## yqaR – Uncharacterized protein YqaR in Bacillus subtilis

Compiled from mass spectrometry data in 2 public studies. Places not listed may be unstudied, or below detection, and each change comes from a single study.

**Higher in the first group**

- transition phase vs late exponential phase, wild type — Bacillus subtilis 168 cells grown in LB — 5.5× (n=4)

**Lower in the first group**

- 20 h vs 8 h of biofilm growth — pellicle biofilm of Bacillus subtilis NCIB 3610 — 5.1× (n=3)
- 32 h vs 8 h of biofilm growth — pellicle biofilm of Bacillus subtilis NCIB 3610 — 14× (n=3)